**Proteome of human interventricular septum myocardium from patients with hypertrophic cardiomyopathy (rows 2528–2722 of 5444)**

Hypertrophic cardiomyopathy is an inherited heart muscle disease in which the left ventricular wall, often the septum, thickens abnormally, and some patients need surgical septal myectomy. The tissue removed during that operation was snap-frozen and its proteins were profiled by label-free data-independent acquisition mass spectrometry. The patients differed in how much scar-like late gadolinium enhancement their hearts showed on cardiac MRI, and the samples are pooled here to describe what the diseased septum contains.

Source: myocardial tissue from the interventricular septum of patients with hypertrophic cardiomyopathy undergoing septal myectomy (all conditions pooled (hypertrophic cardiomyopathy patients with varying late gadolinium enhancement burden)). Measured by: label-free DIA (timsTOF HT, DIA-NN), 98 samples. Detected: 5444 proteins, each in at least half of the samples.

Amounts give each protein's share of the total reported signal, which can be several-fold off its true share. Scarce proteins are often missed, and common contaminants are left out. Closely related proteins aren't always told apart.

HERC4 (Probable E3 ubiquitin-protein ligase HERC4): 30 ppm; MAP2K4 (Dual specificity mitogen-activated protein kinase kinase 4): 30 ppm; PM20D2 (Xaa-Arg dipeptidase): 30 ppm; A0A5C2GHS0 (IG c1327_light_IGKV1D-13_IGKJ2): 30 ppm, seen in 93 of 98; MTRES1 (Mitochondrial transcription rescue factor 1): 29 ppm; SF3A3 (Splicing factor 3A subunit 3): 29 ppm; A0A5C2GVA3 (IG c1494_light_IGKV3-15_IGKJ2): 29 ppm, seen in 95 of 98; METTL26 (Methyltransferase-like 26): 29 ppm; ARMT1 (Damage-control phosphatase ARMT1): 29 ppm; H6PD (GDH/6PGL endoplasmic bifunctional protein): 29 ppm; PLBD2 (Putative phospholipase B-like 2): 29 ppm; TAOK3 (Serine/threonine-protein kinase TAO3): 29 ppm; ARSA (Arylsulfatase A): 29 ppm; RETN (Resistin): 29 ppm; CYRIB (CYFIP-related Rac1 interactor B): 29 ppm; EIF1AY (Eukaryotic translation initiation factor 1A, Y-chromosomal): 29 ppm; ERVK-24 (Endogenous retrovirus group K member 24 Gag polyprotein): 29 ppm, seen in 85 of 98; EIF2S2 (Eukaryotic translation initiation factor 2 subunit 2): 29 ppm; KIAA1217 (Sickle tail protein homolog): 29 ppm; SPCS3 (Signal peptidase complex subunit 3): 29 ppm; IGHV6-1 (Immunoglobulin heavy variable 6-1): 29 ppm, seen in 90 of 98; IGH@ (IGH@ protein): 29 ppm, seen in 97 of 98; CD93 (Complement component C1q receptor): 29 ppm; UBXN6 (UBX domain-containing protein 6): 29 ppm; PPP3CA (Protein phosphatase 3 catalytic subunit alpha): 29 ppm; PERM1 (PGC-1 and ERR-induced regulator in muscle protein 1): 29 ppm; TOMM40L (Mitochondrial import receptor subunit TOM40B): 29 ppm; CEBPZOS (Protein CEBPZOS): 29 ppm, seen in 96 of 98; GPHN (Gephyrin): 29 ppm; QKI (KH domain-containing RNA-binding protein QKI): 29 ppm.
STX12 (Syntaxin-12): 29 ppm; NUCB2 (Nucleobindin-2): 29 ppm; KIDINS220 (Kinase D-interacting substrate of 220 kDa): 29 ppm; C1QA (Complement C1q subcomponent subunit A): 29 ppm, seen in 93 of 98; MAP2 (Microtubule-associated protein 2): 29 ppm; BAX (Apoptosis regulator BAX): 29 ppm; C4BPA (C4b-binding protein alpha chain): 29 ppm; EIPR1 (EARP and GARP complex-interacting protein 1): 29 ppm; ODR4 (Protein odr-4 homolog): 29 ppm; GCLC (Glutamate--cysteine ligase catalytic subunit): 29 ppm; EIF4A3 (Eukaryotic initiation factor 4A-III): 29 ppm; ADSL (Adenylosuccinate lyase): 29 ppm; WARS2 (Tryptophan--tRNA ligase, mitochondrial): 29 ppm; AFG1L (AFG1-like ATPase): 29 ppm; PAIP1 (Polyadenylate-binding protein-interacting protein 1): 29 ppm; AIMP2 (Aminoacyl tRNA synthase complex-interacting multifunctional protein 2): 29 ppm; ATP6V0D1 (V-type proton ATPase subunit d 1): 29 ppm; HGS (Hepatocyte growth factor-regulated tyrosine kinase substrate): 29 ppm; WIPI1 (WD repeat domain phosphoinositide-interacting protein 1): 28 ppm; MRPL13 (Large ribosomal subunit protein uL13m): 28 ppm; MYT1 (Myelin transcription factor 1): 28 ppm, seen in 58 of 98; ACLY (ATP-citrate synthase): 28 ppm; MTMR6 (Phosphatidylinositol-3,5-bisphosphate 3-phosphatase MTMR6): 28 ppm; B4DEA1 (Hydroxyacid-oxoacid transhydrogenase, mitochondrial): 28 ppm, seen in 66 of 98; NUDT2 (Bis(5'-nucleosyl)-tetraphosphatase [asymmetrical]): 28 ppm; PON2 (Serum paraoxonase/arylesterase 2): 28 ppm; TOR1AIP2 (Torsin-1A-interacting protein 2): 28 ppm; TIMM10B (Mitochondrial import inner membrane translocase subunit Tim10 B): 28 ppm, seen in 97 of 98; SEC24C (Protein transport protein Sec24C): 28 ppm; PODN (Podocan): 28 ppm.
DKC1 (H/ACA ribonucleoprotein complex subunit DKC1): 28 ppm; SACM1L (Phosphatidylinositol-3-phosphatase SAC1): 28 ppm; RECQL (ATP-dependent DNA helicase Q1): 28 ppm; EXOC2 (Exocyst complex component 2): 28 ppm; VPS4A (Vacuolar protein sorting-associated protein 4A): 28 ppm; FAM83H (Protein FAM83H): 28 ppm, seen in 78 of 98; LHPP (Phospholysine phosphohistidine inorganic pyrophosphate phosphatase): 28 ppm; HAX1 (HCLS1-associated protein X-1): 28 ppm; PSMD9 (26S proteasome non-ATPase regulatory subunit 9): 28 ppm; CBX1 (Chromobox protein homolog 1): 28 ppm; HDDC3 (Guanosine-3',5'-bis(diphosphate) 3'-pyrophosphohydrolase MESH1): 28 ppm; ACTR10 (Actin-related protein 10): 28 ppm; C8B (Complement component C8 beta chain): 28 ppm; GMPR (GMP reductase 1): 28 ppm; UBE4A (Ubiquitin conjugation factor E4 A): 28 ppm; P4HA1 (Prolyl 4-hydroxylase subunit alpha-1): 28 ppm; CASP6 (Caspase-6): 28 ppm, seen in 95 of 98; NRDC (Nardilysin): 28 ppm; COX11 (Cytochrome c oxidase assembly protein COX11, mitochondrial): 28 ppm; MPO (Myeloperoxidase): 28 ppm; STAC (SH3 and cysteine-rich domain-containing protein): 28 ppm; COX15 (Heme A synthase COX15): 28 ppm; DRG2 (Developmentally-regulated GTP-binding protein 2): 28 ppm; LZIC (Protein LZIC): 28 ppm; CHTOP (Chromatin target of PRMT1 protein): 27 ppm, seen in 97 of 98; GPD1 (Glycerol-3-phosphate dehydrogenase [NAD(+)], cytoplasmic): 27 ppm; RHOT2 (Mitochondrial Rho GTPase 2): 27 ppm; CRYL1 (Lambda-crystallin homolog): 27 ppm; STAU1 (Double-stranded RNA-binding protein Staufen homolog 1): 27 ppm; ARVCF (Splicing regulator ARVCF): 27 ppm.
ABCA8 (ABC-type organic anion transporter ABCA8): 27 ppm; RAB24 (Ras-related protein Rab-24): 27 ppm; SAT2 (Thialysine N-epsilon-acetyltransferase): 27 ppm, seen in 93 of 98; TM9SF3 (Transmembrane 9 superfamily member 3): 27 ppm; UNC45A (Protein unc-45 homolog A): 27 ppm; NTPCR (Cancer-related nucleoside-triphosphatase): 27 ppm; CMC1 (COX assembly mitochondrial protein homolog): 27 ppm; TRIM63 (E3 ubiquitin-protein ligase TRIM63): 27 ppm; CLPX (ATP-dependent clpX-like chaperone, mitochondrial): 27 ppm; GFM2 (Ribosome-releasing factor 2, mitochondrial): 27 ppm; GNPDA1 (Glucosamine-6-phosphate deaminase 1): 27 ppm; CERT1 (Ceramide transfer protein): 27 ppm; A0A5C2G6U2 (IGL c1628_light_IGKV4-1_IGKJ2): 27 ppm, seen in 91 of 98; THOP1 (Thimet oligopeptidase): 27 ppm; WASHC2A (WASH complex subunit 2A): 27 ppm; CCDC9B (Coiled-coil domain-containing protein 9B): 27 ppm; RNF123 (E3 ubiquitin-protein ligase RNF123): 27 ppm; MAPRE3 (Microtubule-associated protein RP/EB family member 3): 27 ppm; SPAG9 (C-Jun-amino-terminal kinase-interacting protein 4): 27 ppm; CHID1 (Chitinase domain-containing protein 1): 27 ppm; RAP2A (Ras-related protein Rap-2a): 27 ppm; FARP1 (FERM, ARHGEF and pleckstrin domain-containing protein 1): 27 ppm; CSRP2 (Cysteine and glycine-rich protein 2): 27 ppm; XPO7 (Exportin-7): 27 ppm; SNRPE (Small nuclear ribonucleoprotein E): 27 ppm; UBL4A (Ubiquitin-like protein 4A): 27 ppm; SF3B4 (Splicing factor 3B subunit 4): 27 ppm, seen in 97 of 98; NTMT1 (N-terminal Xaa-Pro-Lys N-methyltransferase 1): 27 ppm; MRPS24 (Small ribosomal subunit protein uS3m): 27 ppm; LMF2 (Lipase maturation factor 2): 27 ppm, seen in 95 of 98.
EIF3M (Eukaryotic translation initiation factor 3 subunit M): 27 ppm; PTGIS (Prostacyclin synthase): 27 ppm; DHRS11 (Dehydrogenase/reductase SDR family member 11): 27 ppm; SERPINB9 (Serpin B9): 27 ppm; FGL2 (Fibroleukin): 27 ppm; FASTKD2 (FAST kinase domain-containing protein 2, mitochondrial): 27 ppm; COL6A6 (Collagen alpha-6(VI) chain): 27 ppm; CPOX (Oxygen-dependent coproporphyrinogen-III oxidase, mitochondrial): 27 ppm; AIP (AH receptor-interacting protein): 27 ppm; MRPL40 (Large ribosomal subunit protein mL40): 27 ppm; MRPL20 (Large ribosomal subunit protein bL20m): 27 ppm; CHCHD2 (Coiled-coil-helix-coiled-coil-helix domain-containing protein 2): 27 ppm; MYO1D (Unconventional myosin-Id): 27 ppm; EMC2 (ER membrane protein complex subunit 2): 27 ppm; USP15 (Ubiquitin carboxyl-terminal hydrolase 15): 27 ppm; COA4 (Cytochrome c oxidase assembly factor 4 homolog, mitochondrial): 27 ppm; PRKACB (cAMP-dependent protein kinase catalytic subunit beta): 27 ppm; PRKG1 (cGMP-dependent protein kinase 1): 27 ppm; DTYMK (Thymidylate kinase): 27 ppm; FOXRED1 (FAD-dependent oxidoreductase domain-containing protein 1): 27 ppm; DHX15 (ATP-dependent RNA helicase DHX15): 27 ppm; PPP3R1 (Calcineurin subunit B type 1): 27 ppm; ATP6V0A1 (V-type proton ATPase 116 kDa subunit a 1): 27 ppm; RYR1 (Ryanodine receptor 1): 27 ppm; MRC2 (C-type mannose receptor 2): 27 ppm; PAM (Peptidyl-glycine alpha-amidating monooxygenase): 27 ppm; OVCA2 (Esterase OVCA2): 26 ppm; PIGT (GPI-anchor transamidase component PIGT): 26 ppm; RAB6B (Ras-related protein Rab-6B): 26 ppm; F11R (Junctional adhesion molecule A): 26 ppm.
DNAJC30 (DnaJ homolog subfamily C member 30, mitochondrial): 26 ppm; CDH5 (Cadherin-5): 26 ppm; A0A5C2GJG3 (IG c830_light_IGKV3-20_IGKJ3): 26 ppm, seen in 74 of 98; PXN (Paxillin): 26 ppm; KRT18 (Keratin, type I cytoskeletal 18): 26 ppm, seen in 97 of 98; SNF8 (Vacuolar-sorting protein SNF8): 26 ppm; TMEM126B (Complex I assembly factor TMEM126B, mitochondrial): 26 ppm; PPP2R5E (Serine/threonine-protein phosphatase 2A 56 kDa regulatory subunit epsilon isoform): 26 ppm; PRKRA (Interferon-inducible double-stranded RNA-dependent protein kinase activator A): 26 ppm; KRAS (GTPase KRas): 26 ppm; C8A (Complement component C8 alpha chain): 26 ppm; MRPL43 (Large ribosomal subunit protein mL43): 26 ppm; OSBP (Oxysterol-binding protein 1): 26 ppm; FYCO1 (FYVE and coiled-coil domain-containing protein 1): 26 ppm; SEC61B (Protein transport protein Sec61 subunit beta): 26 ppm; THTPA (Thiamine-triphosphatase): 26 ppm; GIT2 (ARF GTPase-activating protein GIT2): 26 ppm; DCTN4 (Dynactin subunit 4): 26 ppm; C11orf68 (UPF0696 protein C11orf68): 26 ppm; ICMT (Protein-S-isoprenylcysteine O-methyltransferase): 26 ppm, seen in 96 of 98; ETFRF1 (Electron transfer flavoprotein regulatory factor 1): 26 ppm, seen in 92 of 98; CSNK2A2 (Casein kinase II subunit alpha'): 26 ppm; ADGB (Androglobin): 26 ppm, seen in 82 of 98; CST3 (Cystatin-C): 26 ppm; COMMD4 (COMM domain-containing protein 4): 26 ppm, seen in 97 of 98; PON1 (Serum paraoxonase/arylesterase 1): 26 ppm; PISD (Phosphatidylserine decarboxylase proenzyme, mitochondrial): 26 ppm; NT5C1A (Cytosolic 5'-nucleotidase 1A): 26 ppm, seen in 97 of 98; RBKS (Ribokinase): 26 ppm; MAPKAPK3 (MAP kinase-activated protein kinase 3): 26 ppm.
ARPC1B (Actin-related protein 2/3 complex subunit 1B): 26 ppm; PLEKHA6 (Pleckstrin homology domain-containing family A member 6): 26 ppm; HSPA4L (Heat shock 70 kDa protein 4L): 26 ppm; HDDC2 (5'-deoxynucleotidase HDDC2): 26 ppm; SF3B3 (Splicing factor 3B subunit 3): 26 ppm; MRPL22 (Large ribosomal subunit protein uL22m): 26 ppm; EPN1 (Epsin-1): 26 ppm; DIAPH1 (Protein diaphanous homolog 1): 26 ppm; COMMD2 (COMM domain-containing protein 2): 26 ppm; WDR77 (Methylosome protein WDR77): 26 ppm; SPARC (SPARC): 26 ppm; CCDC93 (Coiled-coil domain-containing protein 93): 26 ppm; SMCHD1 (Structural maintenance of chromosomes flexible hinge domain-containing protein 1): 26 ppm; MPRIP (Myosin phosphatase Rho-interacting protein): 26 ppm; HSCB (Iron-sulfur cluster co-chaperone protein HscB): 26 ppm.